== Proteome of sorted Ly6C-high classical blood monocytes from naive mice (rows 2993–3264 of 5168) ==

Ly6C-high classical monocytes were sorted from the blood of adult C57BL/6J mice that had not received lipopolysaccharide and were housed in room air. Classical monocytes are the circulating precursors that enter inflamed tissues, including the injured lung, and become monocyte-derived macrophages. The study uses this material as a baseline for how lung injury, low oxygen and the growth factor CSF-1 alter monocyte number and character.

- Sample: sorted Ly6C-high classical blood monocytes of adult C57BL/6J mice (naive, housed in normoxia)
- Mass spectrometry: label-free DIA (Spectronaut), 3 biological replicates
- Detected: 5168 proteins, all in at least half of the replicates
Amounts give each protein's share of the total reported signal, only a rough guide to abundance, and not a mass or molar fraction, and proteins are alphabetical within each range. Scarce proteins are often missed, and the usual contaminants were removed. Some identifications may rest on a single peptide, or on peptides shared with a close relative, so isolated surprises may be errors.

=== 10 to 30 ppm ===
Aarsd1 (Alanyl-tRNA editing protein Aarsd1); Abhd12 (Lysophosphatidylserine lipase ABHD12); Acad8 (Isobutyryl-CoA dehydrogenase, mitochondrial); Acot13 (Acyl-coenzyme A thioesterase 13); Acot2 (Acyl-coenzyme A thioesterase 2, mitochondrial); Acsl4 (Long-chain-fatty-acid--CoA ligase 4); Acss1 (Acetyl-coenzyme A synthetase 2-like, mitochondrial); Agfg1 (Arf-GAP domain and FG repeat-containing protein 1); Anapc1 (Anaphase-promoting complex subunit 1); Ankrd13a (Ankyrin repeat domain-containing protein 13A).
Anks1a (Ankyrin repeat and SAM domain-containing protein 1A); Aplp2 (Amyloid beta precursor like protein 2); Arhgap27 (Rho GTPase-activating protein 27); Arhgef18 (Rho guanine nucleotide exchange factor 18); Arid1b (AT-rich interactive domain-containing protein 1B); Arl2 (ADP-ribosylation factor-like protein 2); Arl6ip1 (ADP-ribosylation factor-like protein 6-interacting protein 1); Armc1 (Armadillo repeat-containing protein 1); As3mt (Arsenite methyltransferase); Atxn3 (Ataxin-3).
Babam1 (BRISC and BRCA1-A complex member 1); Bccip (BRCA2 and CDKN1A-interacting protein); Bcl2l13 (Bcl-2-like protein 13); Bmp2k (BMP-2-inducible protein kinase); Bnip3l (BCL2/adenovirus E1B 19 kDa protein-interacting protein 3-like); Bola1 (BolA-like protein 1); Bpnt2 (Golgi-resident adenosine 3',5'-bisphosphate 3'-phosphatase); Brd3 (Bromodomain-containing protein 3); Btla (B- and T-lymphocyte attenuator); C1qb (Complement C1q subcomponent subunit B).
Cbx8 (Chromobox protein homolog 8); Ccdc88c (Protein Daple); Cd99 (CD99 antigen); Cdipt (CDP-diacylglycerol--inositol 3-phosphatidyltransferase); Cdk13 (Cyclin-dependent kinase 13); Cdkn2aipnl (CDKN2AIP N-terminal-like protein); Cebpg (CCAAT/enhancer-binding protein gamma); Celf1 (CUGBP Elav-like family member 1); Cep43 (Centrosomal protein 43); Cers6 (Ceramide synthase 6).
Cfap20 (Cilia- and flagella-associated protein 20); Chaf1a (Chromatin assembly factor 1 subunit A); Chd1 (Chromodomain-helicase-DNA-binding protein 1); Clcc1 (Chloride channel CLIC-like protein 1); Clk3 (Dual specificity protein kinase CLK3); Cln5 (Bis(monoacylglycero)phosphate synthase CLN5); Clp1 (Polyribonucleotide 5'-hydroxyl-kinase Clp1); Clptm1 (Putative lipid scramblase CLPTM1); Cluh (Clustered mitochondria protein homolog); Cnot10 (CCR4-NOT transcription complex subunit 10).
Cnot6l (CCR4-NOT transcription complex subunit 6-like); Coa3 (Cytochrome c oxidase assembly factor 3 homolog, mitochondrial); Cog6 (Conserved oligomeric Golgi complex subunit 6); Cog7 (Conserved oligomeric Golgi complex subunit 7); Cpq (Carboxypeptidase Q); Cst3 (Cystatin-C); Ctbs (Di-N-acetylchitobiase); Daam1 (Disheveled-associated activator of morphogenesis 1); Dap (Death-associated protein 1); Dbr1 (Lariat debranching enzyme).
Dck (Deoxycytidine kinase); Dcp1a (mRNA-decapping enzyme 1A); Dennd10 (DENN domain-containing protein 10); Dip2b (Disco-interacting protein 2 homolog B); Dnajb4 (DnaJ homolog subfamily B member 4); Dnajc19 (Mitochondrial import inner membrane translocase subunit TIM14); Dock1 (Dedicator of cytokinesis protein 1); Dpp4 (Dipeptidyl peptidase 4); Dynlt1 (Dynein light chain Tctex-type 1); Ecm1 (Extracellular matrix protein 1).
Efr3a (Protein EFR3 homolog A); Eif2b5 (Translation initiation factor eIF2B subunit epsilon); Elf4 (ETS-related transcription factor Elf-4); Elp1 (Elongator complex protein 1); Emb (Embigin); Endod1 (Endonuclease domain-containing 1 protein); Enoph1 (Enolase-phosphatase E1); Etv6 (Transcription factor ETV6); Exoc5 (Exocyst complex component 5); Exosc3 (Exosome complex component RRP40).
F5 (Coagulation factor V); Fam136a (Protein FAM136A); Fam32a (Protein FAM32A); Fhip2a (FHF complex subunit HOOK interacting protein 2A); Fkbp11 (Peptidyl-prolyl cis-trans isomerase FKBP11); Gadd45gip1 (Large ribosomal subunit protein mL64); Galnt1 (Polypeptide N-acetylgalactosaminyltransferase 1); Galnt2 (Polypeptide N-acetylgalactosaminyltransferase 2); Gemin5 (Gem-associated protein 5); Gfpt1 (Glutamine--fructose-6-phosphate aminotransferase [isomerizing] 1).
Gins1 (DNA replication complex GINS protein PSF1); Gipc1 (PDZ domain-containing protein GIPC1); Glg1 (Golgi apparatus protein 1); Gmeb1 (Glucocorticoid modulatory element-binding protein 1); Gnb1 (Guanine nucleotide-binding protein G(I)/G(S)/G(T) subunit beta-1); Gnl2 (Nucleolar GTP-binding protein 2); Hagh (Hydroxyacylglutathione hydrolase, mitochondrial); Hint2 (Adenosine 5'-monophosphoramidase HINT2); Hist1h2af (Histone H2A type 1-F); Hltf (Helicase-like transcription factor).
Hsd17b7 (3-keto-steroid reductase/17-beta-hydroxysteroid dehydrogenase 7); Hspbp1 (Hsp70-binding protein 1); Hycc1 (Hyccin); Iah1 (Isoamyl acetate-hydrolyzing esterase 1 homolog); Ier3ip1 (Immediate early response 3-interacting protein 1); Ifit3 (Interferon-induced protein with tetratricopeptide repeats 3); Ifitm2 (Interferon-induced transmembrane protein 2); Ints1 (Integrator complex subunit 1); Ints11 (Integrator complex subunit 11); Ints12 (Integrator complex subunit 12).
Ints5 (Integrator complex subunit 5); Ints9 (Integrator complex subunit 9); Itm2b (Integral membrane protein 2B); Krr1 (KRR1 small subunit processome component homolog); Ldah (Lipid droplet-associated hydrolase); Lpcat1 (Lysophosphatidylcholine acyltransferase 1); Lpl (Lipoprotein lipase); Lrrc20 (Leucine-rich repeat-containing protein 20); Lrrc25 (Leucine-rich repeat-containing protein 25); Mafg (Transcription factor MafG).
Man1a1 (Mannosyl-oligosaccharide 1,2-alpha-mannosidase IA); Map2k3 (Dual specificity mitogen-activated protein kinase kinase 3); Map2k4 (Dual specificity mitogen-activated protein kinase kinase 4); Map3k20 (Mitogen-activated protein kinase kinase kinase 20); Mdp1 (Magnesium-dependent phosphatase 1); Mef2d (Myocyte-specific enhancer factor 2D); Memo1 (Protein MEMO1); Mff (Mitochondrial fission factor); Mgst1 (Microsomal glutathione S-transferase 1); Mon2 (Protein MON2 homolog).
Mospd2 (Motile sperm domain-containing protein 2); Mrpl15 (Large ribosomal subunit protein uL15m); Mrpl37 (Large ribosomal subunit protein mL37); Mrpl4 (Large ribosomal subunit protein uL4m); Mrpl40 (Large ribosomal subunit protein mL40); Mrpl46 (Large ribosomal subunit protein mL46); Mrpl50 (Large ribosomal subunit protein mL50); Mrps26 (Small ribosomal subunit protein mS26); Mrps28 (Small ribosomal subunit protein bS1m); Myl6b (Myosin light chain 6B).
Nae1 (NEDD8-activating enzyme E1 regulatory subunit); Nck1 (SH2/SH3 adapter protein Nck1); Nck2 (Cytoplasmic protein NCK2); Ndufaf2 (NADH dehydrogenase [ubiquinone] 1 alpha subcomplex assembly factor 2); Ndufaf7 (Protein arginine methyltransferase NDUFAF7, mitochondrial); Ndufb9 (NADH dehydrogenase [ubiquinone] 1 beta subcomplex subunit 9); Nelfa (Negative elongation factor A); Nfam1 (NFAT activation molecule 1); Nfic (Nuclear factor 1 C-type); Nfs1 (Cysteine desulfurase).
Nfya (Nuclear transcription factor Y subunit alpha); Nol9 (Polynucleotide 5'-hydroxyl-kinase NOL9); Npl (N-acetylneuraminate lyase); Nptn (Neuroplastin); Nsdhl (Sterol-4-alpha-carboxylate 3-dehydrogenase, decarboxylating); Ogfr (Opioid growth factor receptor); Os9 (Protein OS-9); Otud4 (OTU domain-containing protein 4); Otulin (Ubiquitin thioesterase otulin); Oxa1l (Mitochondrial inner membrane protein OXA1L).
Paip1 (Polyadenylate-binding protein-interacting protein 1); Pan3 (PAN2-PAN3 deadenylation complex subunit Pan3); Parp12 (Protein mono-ADP-ribosyltransferase PARP12); Parp2 (Poly [ADP-ribose] polymerase 2); Pbxip1 (Pre-B-cell leukemia transcription factor-interacting protein 1); Pdcd11 (Protein RRP5 homolog); Pde5a (cGMP-specific 3',5'-cyclic phosphodiesterase); Pef1 (Peflin); Pgs1 (CDP-diacylglycerol--glycerol-3-phosphate 3-phosphatidyltransferase, mitochondrial); Phf23 (PHD finger protein 23).
Pias1/Pias2 (E3 SUMO-protein ligase PIAS1); Pik3r4 (Phosphoinositide 3-kinase regulatory subunit 4); Plcb3 (1-phosphatidylinositol 4,5-bisphosphate phosphodiesterase beta-3); Polb (DNA polymerase beta); Poldip2 (Polymerase delta-interacting protein 2); Pon3 (Serum paraoxonase/lactonase 3); Ppp1r12c (Protein phosphatase 1 regulatory subunit 12C); Ppp3cb (Serine/threonine-protein phosphatase 2B catalytic subunit beta isoform); Ppp4r2 (Serine/threonine-protein phosphatase 4 regulatory subunit 2); Prkaca (cAMP-dependent protein kinase catalytic subunit alpha).
Ptgr3 (Prostaglandin reductase-3); Q6PIU9 (Uncharacterized protein FLJ45252 homolog); Rab31 (Ras-related protein Rab-31); Rab35 (Ras-related protein Rab-35); Rab3gap2 (Rab3 GTPase-activating protein non-catalytic subunit); Rab43 (Ras-related protein Rab-43); Rabep2 (Rab GTPase-binding effector protein 2); Rabl6 (Rab-like protein 6); Rad23a (UV excision repair protein RAD23 homolog A); Rfx1 (MHC class II regulatory factor RFX1).
Riox2 (Ribosomal oxygenase 2); Ripor2 (Rho family-interacting cell polarization regulator 2); Rps19bp1 (Active regulator of SIRT1); Rragc (Ras-related GTP-binding protein C); Rrp12 (RRP12-like protein); Sap130 (Histone deacetylase complex subunit SAP130); Sash1 (SAM and SH3 domain-containing protein 1); Scaf8 (SR-related and CTD-associated factor 8); Scarb1 (Scavenger receptor class B member 1); Scpep1 (Retinoid-inducible serine carboxypeptidase).
Sec11c (Signal peptidase complex catalytic subunit SEC11C); Senp3 (Sentrin-specific protease 3); Setd3 (Actin-histidine N-methyltransferase); Sfswap (Splicing factor, suppressor of white-apricot homolog); Sgk3 (Serine/threonine-protein kinase Sgk3); Sh2d3c (SH2 domain-containing protein 3C); Slc14a1 (Urea transporter 1); Slc15a4 (Solute carrier family 15 member 4); Slc25a22 (Mitochondrial glutamate carrier 1); Slc35b2 (Adenosine 3'-phospho 5'-phosphosulfate transporter 1).
Slc39a7 (Zinc transporter SLC39A7); Slc7a5 (Large neutral amino acids transporter small subunit 1); Smap1 (Stromal membrane-associated protein 1); Smpd4 (Sphingomyelin phosphodiesterase 4); Sms (Spermine synthase); Sntb2 (Beta-2-syntrophin); Sp2 (Transcription factor Sp2); Srek1 (Splicing regulatory glutamine/lysine-rich protein 1); Ss18 (Protein SSXT); Ssu72 (RNA polymerase II subunit A C-terminal domain phosphatase SSU72).
Stambp (STAM-binding protein); Stn1 (CST complex subunit STN1); Strip1 (Striatin-interacting protein 1); Synj2bp (Synaptojanin-2-binding protein); Taf5 (Transcription initiation factor TFIID subunit 5); Tbc1d10b (TBC1 domain family member 10B); Tbc1d2b (TBC1 domain family member 2B); Tbcd (Tubulin-specific chaperone D); Tbl3 (Transducin beta-like protein 3); Tbxas1 (Thromboxane-A synthase).
Tfrc (Transferrin receptor protein 1); Thoc3 (THO complex subunit 3); Tlr2 (Toll-like receptor 2); Tlr7 (Toll-like receptor 7); Tmcc1 (Transmembrane and coiled-coil domains protein 1); Tmed2 (Transmembrane emp24 domain-containing protein 2); Tmem106b (Transmembrane protein 106B); Tnfaip2 (Tumor necrosis factor alpha-induced protein 2); Tnip2 (TNFAIP3-interacting protein 2); Tomm5 (Mitochondrial import receptor subunit TOM5 homolog).
Tp53rkb (EKC/KEOPS complex subunit Tp53rkb); Traf3ip3 (TRAF3-interacting JNK-activating modulator); Trappc1 (Trafficking protein particle complex subunit 1); Trip13 (Pachytene checkpoint protein 2 homolog); Tsc22d4 (TSC22 domain family protein 4); Tsnax (Translin-associated protein X); Tsr1 (Pre-rRNA-processing protein TSR1 homolog); Ttc1 (Tetratricopeptide repeat protein 1); Tuba1c (Tubulin alpha-1C chain); Tubgcp2 (Gamma-tubulin complex component 2).
Tubgcp3 (Gamma-tubulin complex component 3); Txndc9 (Thioredoxin domain-containing protein 9); Ubap2 (Ubiquitin-associated protein 2); Ube4a (Ubiquitin conjugation factor E4 A); Ubqln2 (Ubiquilin-2); Ufsp2 (Ufm1-specific protease 2); Uhrf2 (E3 ubiquitin-protein ligase UHRF2); Upf2 (Regulator of nonsense transcripts 2); Vps33a (Vacuolar protein sorting-associated protein 33A); Vps33b (Vacuolar protein sorting-associated protein 33B).
Vps37b (Vacuolar protein sorting-associated protein 37B); Wdfy2 (WD repeat and FYVE domain-containing protein 2); Wdr11 (WD repeat-containing protein 11); Wdr44 (WD repeat-containing protein 44); Wdr91 (WD repeat-containing protein 91); Yipf4 (Protein YIPF4); Ythdf2 (YTH domain-containing family protein 2); Zbtb7a (Zinc finger and BTB domain-containing protein 7A); Zbtb8os (Protein archease); Zfand2b (AN1-type zinc finger protein 2B).
Znf512 (Zinc finger protein 512); Znf710 (Zinc finger protein 710).